Title: UV-B irradiation versus mock treatment in whole wild-type Caenorhabditis elegans L1 larvae (1 to 218 of 1313)

Fed wild-type L1 larvae were given 60 mJ/cm2 UV-B or mock treatment and collected six hours later for whole-animal label-free proteomics. UV-B produces bulky DNA photolesions that stall transcription and are cleared by nucleotide excision repair. At this dose, larval development is delayed. Untreated larvae continue to develop during the same window.

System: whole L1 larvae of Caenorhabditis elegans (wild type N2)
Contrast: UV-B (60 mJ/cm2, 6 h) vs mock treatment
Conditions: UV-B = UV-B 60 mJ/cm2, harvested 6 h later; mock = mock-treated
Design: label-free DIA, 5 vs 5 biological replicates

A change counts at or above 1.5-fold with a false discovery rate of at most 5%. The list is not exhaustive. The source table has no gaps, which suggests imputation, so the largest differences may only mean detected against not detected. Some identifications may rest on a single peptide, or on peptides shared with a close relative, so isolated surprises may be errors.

Of 5054 proteins tested, 632 were higher and 681 lower in “UV-B” than in “mock”.

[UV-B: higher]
gene,protein id,description,factor
irg-5,O02357,Infection Response protein,1500×
C27B7.9,Q7YTR9,INSulin related,170×
CELE_K10D11.2,O17945,CUB-like domain-containing protein,130×
ttr-29,Q22034,TransThyretin-Related family domain,91×
CELE_F13A7.11,O45351,Ubiquitinyl hydrolase 1,85×
CELE_F14D7.10,Q19451,DUF148 domain-containing protein,71×
C10C5.2,Q17896,F-box domain-containing protein,67×
fbxa-37,A4F333,F-box A protein,64×
CELE_F19B10.13,C7IVQ9,Transposase,63×
scl-2,Q20603,SCP-Like extracellular protein,59×
CELE_Y58A7A.5,Q966A4,Uncharacterized protein,55×
CELE_Y58A7A.3,Q966A6,IBR domain-containing protein,54×
CELE_K09F6.13,S6FN43,Nuclear receptor domain-containing protein,54×
CELE_Y69A2AL.2,Q3V5J7,Phospholipase A(2),54×
CELE_Y58A7A.4,Q966A4,Uncharacterized protein,49×
CELE_T24E12.5,Q965K6,Regulator of Cold-induced Diapause,45×
numr-2,Q19209,NUclear localized Metal Responsive,43×
irg-2,O16224,Protein irg-2,43×
CELE_F59A7.2,O16281,Late embryogenesis abundant protein D-29-like,40×
CELE_ZK970.7,Q23683,SXP/RAL-2 family protein Ani s 5-like cation-binding domain-containing protein,40×
CELE_F30A10.2,Q93642,Uncharacterized protein,38×
CELE_Y17G7B.20,A8XJ46,BZIP domain-containing protein,37×
CELE_T24A6.7,O61936,NADAR domain-containing protein,34×
cld-9,G5EFQ6,Cub (CUB) Like Domain containing protein,31×
CELE_F48D6.4,Q20560,"28S ribosomal protein S36, mitochondrial",30×
tbb-6,G5EF01,Tubulin beta chain,29×
CELE_F09C6.3,K8ESH8,Uncharacterized protein,29×
C55A1.6,O17712,DUF148 domain-containing protein,24×
fbxa-79,Q9GR41,F-box A protein,23×
fipr-22,O62092,FIP (Fungus-Induced Protein) Related,22×
CELE_K09D9.1,Q9N5I0,DUF4130 domain-containing protein,22×
gadr-6,Q9XTS0,Protein zer-1 homolog,22×
elt-6,G5EGN3,Transcription factor elt-6,22×
CELE_F08G2.5,Q9XVA3,WW domain-containing protein,21×
CELE_R08F11.4,O01889,Methyltransferase domain-containing protein,20×
nlp-54,Q8MQB1,Neuropeptide-Like Protein,19×
B0205.13,Q336L1,NADH dehydrogenase [ubiquinone] 1 alpha subcomplex subunit 1,19×
CELE_F49F1.7,Q9GZE2,ShKT domain-containing protein,18×
clec-67,Q8ITX4,C-type LECtin,18×
oac-20,O45470,O-ACyltransferase homolog,18×
CELE_Y37E11B.7,Q9TYN0,Neuropeptide-Like Protein,17×
exc-13,O01454,Excretory canal abnormal exc-13,17×
CELE_F13E9.14,A1Z6D0,SXP/RAL-2 family protein Ani s 5-like cation-binding domain-containing protein,17×
C18H7.11,Q4R118,CUB_2 domain-containing protein,16×
cebp-1,Q18909,CCAAT/enhancer-binding protein homolog 1,16×
clec-62,O45440,C-type LECtin,16×
CELE_F40F12.9,D5MCP4,CCHC-type domain-containing protein,15×
C37A5.5,G8JZP2,FIP (Fungus-Induced Protein) Related,15×
CELE_T05A7.1,Q22207,Uncharacterized protein,15×
CELE_T22B7.3,Q23042,Amidinotransferase,15×
snx-27,Q93566,Sorting NeXin,15×
fbxa-44,O45329,F-box A protein,14×
CELE_Y67A10A.10,Q7YWN3,SXP/RAL-2 family protein Ani s 5-like cation-binding domain-containing protein,14×
CELE_F59B1.10,Q8IA57,CHK kinase-like domain-containing protein,14×
CELE_Y45F10D.6,O62476,Abnormal cell migration protein 18-like fibronectin type I domain-containing protein,14×
CELE_T04H1.2,Q22174,Tr-type G domain-containing protein,13×
CELE_Y60A3A.8,Q9U1Z5,DUF38 domain-containing protein,13×
clec-7,Q22955,C-type LECtin,12×
CELE_Y42A5A.3,Q9XWZ5,FMRF-Like Peptide,11×
CELE_K04F1.9,Q9TXL3,TransThyretin-Related family domain,11×
C17H12.8,O45078,CUB-like domain-containing protein,11×
irg-1,O16327,Protein irg-1,11×
CELE_F14F9.4,Q9GUC8,IBR domain-containing protein,10×
C49G7.10,A0A168H3U5,Glycosyltransferase family 92 protein,10×
grl-1,O76386,GRound-Like (Grd related),10×
CELE_T26C5.4,Q22817,Secreted protein,10×
CELE_T28B11.1,Q22842,F-box domain-containing protein,9.7×
CELE_F54B8.4,H9G342,"Small, acid-soluble spore protein gamma-type",9.7×
CELE_T02B11.4,O16973,DUF19 domain-containing protein,9.6×
swp-1,Q10580,Protein SWAP,9.5×
C33A12.19,Q86D15,Neuropeptide-Like Protein,9.5×
C42D4.1,Q18577,SXP/RAL-2 family protein Ani s 5-like cation-binding domain-containing protein,9.5×
ugt-24,O44149,UDP-glucuronosyltransferase,9.3×
CELE_K08A2.1,Q9N5J2,LIn-8 Domain containing,9.2×
oac-14,Q19239,O-ACyltransferase homolog,8.9×
CELE_F34H10.3,Q09559,Uncharacterized protein,8.8×
C34H4.1,O45144,Amine oxidase,8.5×
CELE_F09C6.1,O45327,Inducible FAScin Domain containing,8.5×
bgal-2,O76632,Beta GALactosidase homolog,8.4×
CELE_Y37A1B.7,Q9XXG7,Apple domain-containing protein,8.1×
dod-22,D5MCV0,Downstream Of DAF-16 (Regulated by DAF-16),8×
clec-3,O17155,C-type LECtin,7.9×
flp-15,O46023,FMRF-Like Peptide,7.9×
CELE_Y41C4A.32,A0A1D3PDA8,Beta'-coat protein,7.7×
srw-86,O62076,"Serpentine Receptor, class W",7.6×
CELE_T24B8.5,Q22714,ShKT domain-containing protein,7.6×
CELE_F53B2.8,Q95QF1,Coiled-coil domain-containing protein 86,7.4×
C14C6.5,A0A0K3AXM4,ShKT domain-containing protein,7.4×
fbxa-105,O17054,F-box A protein,7.4×
CELE_Y53H1B.2,G5EDV7,Slit-like 3 protein,7.4×
clec-15,G5ED09,C-type LECtin,7.3×
ttr-26,Q9XXR5,TransThyretin-Related family domain,7.3×
CELE_F18H3.4,Q19580,Lebercilin domain-containing protein,7.1×
CELE_Y80D3A.8,Q9U1Q9,Protein-tyrosine-phosphatase,7×
clec-41,P90732,C-type LECtin,7×
irg-4,Q19223,Infection Response protein,6.9×
CELE_F53A2.9,O45554,F-box associated domain-containing protein,6.8×
crn-2,G5EG18,Cell death-related nuclease 2,6.8×
CELE_K08D8.4,Q21330,CUB domain-containing protein,6.7×
clec-187,Q9XUA7,C-type LECtin,6.7×
C25F9.16,D0VWP3,Phage protein,6.7×
clec-4,Q9NAK5,C-type LECtin,6.6×
CELE_F54D5.4,Q20770,DUF19 domain-containing protein,6.5×
pvf-1,Q9N413,PDGF/VEGF growth factor related,6.4×
C49C3.9,Q9XUF6,CUB_2 domain-containing protein,6.2×
C44C1.6,Q8MQA5,Neuropeptide-Like Protein,6×
C17B7.12,Q9GYU3,DUF19 domain-containing protein,5.9×
CELE_F41B5.1,G4SI18,BED-type domain-containing protein,5.9×
CELE_F52E1.14,Q2PJ97,ZP domain-containing protein,5.9×

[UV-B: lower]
gene,accession,name,factor
sym-1,G5EFP4,SYM-1 protein,400×
col-149,Q17417,COLlagen,130×
lpr-6,B6VQ73,LiPocalin-Related protein,120×
mlt-8,O02106,Uncharacterized protein,120×
mlt-11,B9WRT9,Papilin,120×
lpr-3,G5EEA2,LiPocalin-Related protein,93×
pud-4,M1ZJ62,Protein Up-regulated in Daf-2(Gf),81×
CELE_K10D3.4,Q21418,BPTI/Kunitz inhibitor domain-containing protein,61×
C52D10.3,A0A0K3AXD0,DUF4140 domain-containing protein,58×
ugt-57,Q19082,UDP-GlucuronosylTransferase,53×
lon-1,Q09566,Protein lon-1,53×
wrt-10,Q09635,WaRThog (Hedgehog-like family),52×
abhd-3.2,Q18610,Protein abhd-3.2,47×
CELE_F58G6.7,Q95QD9,Copper transport protein,45×
C09F9.2,O62055,EGF-like domain-containing protein,41×
CELE_F19H8.2,O45378,ShKT domain-containing protein,35×
lpr-4,Q23164,LiPocalin-Related protein,33×
CELE_R07E5.4,Q21830,Gamma interferon inducible lysosomal thiol reductase,27×
CELE_Y39A3CL.3,Q9N416,C4-dicarboxylate ABC transporter,23×
lpr-5,Q23163,LiPocalin-Related protein,23×
fbn-1,I6Z0I7,EGF-like domain-containing protein,20×
fat-3,Q23221,Delta(6)-fatty-acid desaturase fat-3,20×
sto-5,H2L024,STOmatin,20×
col-166,Q86FL7,COLlagen,20×
col-167,Q22379,COLlagen,19×
lron-11,G5EGE7,1D304,19×
C45E5.4,Q18642,Chondroitin ProteoGlycan,18×
pud-3,G5EEV5,5C820,18×
CELE_Y116A8C.13,D3NQA7,DNA repair and recombination protein RAD54-like,18×
CELE_K03H6.2,O61218,Fungal lipase-type domain-containing protein,16×
B0365.9,Q52GY3,Chondroitin proteoglycan 4 domain-containing protein,16×
CELE_Y37D8A.3,Q9XWV1,Abnormal cell migration protein 18-like fibronectin type I domain-containing protein,15×
CELE_T01G1.4,Q5FC21,"Ditrans,polycis-polyprenyl diphosphate synthase ((2E,6E)-farnesyl diphosphate specific)",15×
cpt-4,O44619,Carnitine Palmitoyl Transferase,15×
gpx-7,A8WFK6,Glutathione peroxidase,14×
algn-7,Q9U1Z2,"Asparagine Linked Glycosylation (ALG) homolog, Nematode",14×
lips-10,Q19462,LIPaSe related,14×
CELE_R57.2,P91405,Domain of unknown function DB domain-containing protein,13×
fat-2,G5EGA5,Delta(12) fatty acid desaturase fat-2,13×
cwf-19L2,Q10946,CWF19-like protein 2 homolog,12×
acox-1.3/acox-1.4,O62138,Acyl-coenzyme A oxidase acox-1.3,12×
aqp-9,Q7JL16,Aquaporin,11×
CELE_W09D6.5,Q9XUJ2,Uncharacterized protein,10×
clec-1,Q22966,C-type LECtin,10×
CELE_Y39A1A.9,Q9XX27,Gamma-tubulin complex component,9.7×
rabs-5,Q9N3Y4,RABenoSyn (Trafficking protein) homolog,9.5×
CELE_M03F4.6,Q23015,EB domain-containing protein,9.5×
C53A3.2,O01591,Phosphoglycolate phosphatase,9.4×
noah-2,Q9XUE5,NOmpA Homolog (Drosophila nompA: no mechanoreceptor potential A),9.4×
cpt-6,Q23066,Carnitine Palmitoyl Transferase,8.1×
pod-2,H2L0M0,Acetyl-CoA carboxylase,8×
C31B8.7,O16900,Glycosyltransferase family 92 protein,7.9×
CELE_Y22D7AL.9,Q965Q2,Tetratricopeptide repeat protein 7B,7.8×
dre-1,Q94251,F-box protein dre-1,7.7×
C05C8.7,O16315,mannose-6-phosphate isomerase,7.7×
CELE_T28F3.5,C1P655,acetyl-CoA carboxylase,7.6×
lrp-2,O01768,Low-density lipoprotein RecePtor related,7.4×
noah-1,H2KZ73,NOmpA Homolog (Drosophila nompA: no mechanoreceptor potential A),7.4×
abts-2,G5EGB9,Anion transporter ABTS-2,7.3×
pmt-1,Q23552,Phosphoethanolamine N-methyltransferase 1,7.2×
cox-16,A0A1N7SYS3,"Cytochrome c oxidase assembly protein COX16 homolog, mitochondrial",6.9×
C29E4.15,A3FPI3,DUF2189 domain-containing protein,6.8×
arrd-13,O17982,ARRestin Domain protein,6.7×
pud-1.2,G5EET8,Protein Up-regulated in Daf-2(Gf),6.6×
CELE_Y48G8AL.13,Q9BL09,TLC domain-containing protein,6.5×
nhr-246,H9G308,Nuclear Hormone Receptor family,6.4×
CELE_F36A2.3,G5EDM5,Malate dehydrogenase,6.3×
cpd-1,P91359,CarboxyPeptidase D family,6.2×
sym-2,Q22708,RNA-binding protein sym-2,6.2×
dpy-6,Q94185,DumPY: shorter than wild-type,5.8×
CELE_F08F3.4,Q22945,"L-threonine 3-dehydrogenase, mitochondrial",5.7×
hbl-1,Q9XYD3,Hunchback-like protein,5.7×
CELE_W07A12.4,G5EEX6,BTB domain-containing protein,5.7×
CELE_Y43C5B.3,G5EDJ9,SLC (SoLute Carrier) homolog,5.6×
CELE_F20D6.5,Q19647,CHK kinase-like domain-containing protein,5.6×
CELE_Y48E1B.8,O18253,Nucleotide-diphospho-sugar transferase domain-containing protein,5.5×
col-117,G5EDG6,COLlagen,5.4×
hosl-1,E7FM69,Hormone-sensitive lipase,5.4×
sqt-3,P08124,Cuticle collagen 1,5.4×
tatn-1,Q93703,Tyrosine aminotransferase,5.2×
CELE_Y57G11C.31,O18253,Nucleotide-diphospho-sugar transferase domain-containing protein,5.1×
C11H1.9,Q5WRP2,CRAL-TRIO domain-containing protein,5×
anmt-3,Q22279,Amine N-MethylTransferase,4.9×
CELE_Y75B8A.6,A0A163VU15,CXXC-type domain-containing protein,4.9×
CELE_F13E6.5,Q19403,Phosphatidic acid phosphatase type 2/haloperoxidase domain-containing protein,4.8×
CELE_T05B9.1,Q22215,Nuclear receptor domain-containing protein,4.8×
acs-1,Q9UAV8,Fatty Acid CoA Synthetase family,4.7×
CELE_F42A10.9,Q65ZK1,Gamma-glutamylcyclotransferase family protein,4.7×
CELE_K09E4.2,E5QCI3,"dolichyl-P-Man:Man5GlcNAc2-PP-dolichol alpha-1,3-mannosyltransferase",4.6×
CELE_K07A9.3,Q9TXI9,CCM (Cerebral Cavernous Malformation) gene homolog,4.6×
CELE_Y62E10A.13,A0A061ACH4,Phosphoserine phosphatase,4.6×
pud-2.1,G5EBF3,Protein Up-regulated in Daf-2(Gf),4.6×
cdh-10,Q5F4U0,CaDHerin family,4.6×
CELE_Y82E9BR.22,Q7KWZ2,ATP synthase subunit epsilon,4.6×
aqp-8,Q7Z137,AQuaPorin or aquaglyceroporin related,4.6×
CELE_K01A2.4,Q7KNR1,Transmembrane protein,4.4×
pmp-5,H2L034,Peroxisomal Membrane Protein related,4.4×
col-10,Q17460,Cuticle collagen 10,4.4×
CELE_F55A12.2,H2KYZ8,Transmembrane protein,4.3×
C11H1.3,Q17911,RING-type E3 ubiquitin transferase,4.3×
oac-46,Q94056,O-ACyltransferase homolog,4.3×
CELE_M79.2,G5EE59,Phospholipid/glycerol acyltransferase domain-containing protein,4.3×
CELE_F44G4.3,Q20413,Uncharacterized protein,4.2×
clec-48,Q9XVE1,C-type LECtin,4.2×
inx-1,Q17394,Innexin,4.2×
CELE_H18N23.2,G5EE64,Protein phosphatase 1 regulatory subunit,4×
glb-11,O62089,GLoBin related,4×
fard-1,Q9TZL9,Fatty acyl-CoA reductase,4×
CELE_F18A11.2,O01324,CRAL-TRIO domain-containing protein,4×

Many of the proteins that fall are cuticle and molting factors. They include sym-1, the collagens col-149, col-166 and col-167, the lipocalin-related lpr-3 to lpr-6, mlt-8, mlt-11, lon-1 and the hedgehog-like wrt-10. This fits irradiated larvae stalling while mock larvae move toward the first molt, so part of the change reflects developmental stage, not a direct damage response. Rising proteins include the infection-response genes irg-5 and irg-2, along with CUB-like, F-box and transthyretin-related proteins. Several of the largest folds involve proteins barely detected in one group, so their exact size is uncertain.